Rho GTPase-activating protein SYDE2 (SYDE2), Homo sapiens

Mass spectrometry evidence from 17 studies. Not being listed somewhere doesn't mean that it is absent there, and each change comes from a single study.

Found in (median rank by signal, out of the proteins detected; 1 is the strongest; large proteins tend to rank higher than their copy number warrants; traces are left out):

- saliva [rank 470 of 1000 (1 study)]
- A431/CCKBR cells [rank 1800 of 3500 (1 study)]
- heart left ventricle [rank 1500 of 2500 (1 study)]
- NCI-H660 cells [rank 3900 of 9500 (1 study)]
- OCI-Ly1 cells [rank 4500 of 7900 (1 study)]
- cerebral cortex [rank 3800 of 5500 (1 study)]
- MDA-MB-468 cells [rank 7400 of 11000 (1 study)]

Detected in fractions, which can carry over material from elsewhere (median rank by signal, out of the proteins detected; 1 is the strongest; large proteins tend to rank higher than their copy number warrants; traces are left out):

- T47D cells, mitochondria [rank 63 of 2100 (1 study)]
- MDA-MB-231 cells, mitochondria [rank 240 of 2100 (1 study)]
- MCF-12F cells, mitochondria [rank 310 of 2100 (1 study)]

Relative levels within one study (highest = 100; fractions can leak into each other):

- SK-BR-3 cells 100, HCC1954 cells 93, MCF7 cells 90, LCC2 cells 69, down to HCC1569 cells 38
- HCC38 cells 100, MCF7 cells 73, CAL-51 cells 58, HCC1419 cells 52, down to BT-20 cells 28
- MDA-MB-468 cells 100, HCC1937 cells 55, HCC1599 cells 52, HCC2157 cells 51, down to MDA-MB-453 cells 28

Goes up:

- embryoid body differentiation vs undifferentiated stem cells — embryoid bodies differentiated from human HS980 embryonic stem cells vs human HS980 embryonic stem cells — 1.4-fold (n=3)
- CD44 siRNA knockdown vs control — human MDA-MB-468 breast cancer cells — 1.4-fold (n=3)

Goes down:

- serum starvation (0.01% FBS, 1 day) vs complete medium — proliferative early-passage human IMR90 lung fibroblasts — quantified only in untreated (n=3)
- compound T (48 h) vs DMSO — human NCI-H660 cells — 1.8-fold (n=3)
- PRLX-93936 (500 nM, 10 h) vs DMSO — human PANC-1 pancreatic cancer cells — 2-fold (n=3)

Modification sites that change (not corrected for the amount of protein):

- S104 phosphorylation (Q5VT97): brigatinib (2.5 µM, 24 h) vs untreated — human OVCAR-8 ovarian cancer cells — 1.4-fold lower (n=3)
- S1082 phosphorylation (Q5VT97): 10% serum (10 min) vs untreated — human DLD-1 cells — 2.5-fold higher (n=4)
- S1082 phosphorylation (Q5VT97): 10% serum (10 min) vs untreated — human HaCaT cells — 2.7-fold higher (n=4)
- S1082 phosphorylation (Q5VT97): 10% serum (10 min) vs untreated — human ML-1 cells — 2.3-fold higher (n=4)
- S60 and/or S64 phosphorylation (Q5VT97): 10% serum (10 min) vs untreated — human DLD-1 cells — 2.7-fold lower (n=4)
- S60 and/or S64 phosphorylation (Q5VT97): 10% serum (10 min) vs untreated — human HaCaT cells — 4-fold lower (n=4)
- S622 phosphorylation (Q5VT97): DYRK1A(WT)-SFB overexpression vs parental — human RPE-1 retinal pigment epithelial cells — 2.5-fold higher (n=4)
- S622 phosphorylation (Q5VT97): kinase-dead DYRK1A(K188R)-SFB vs wild-type DYRK1A-SFB overexpression — human RPE-1 retinal pigment epithelial cells — 2.5-fold lower (n=4)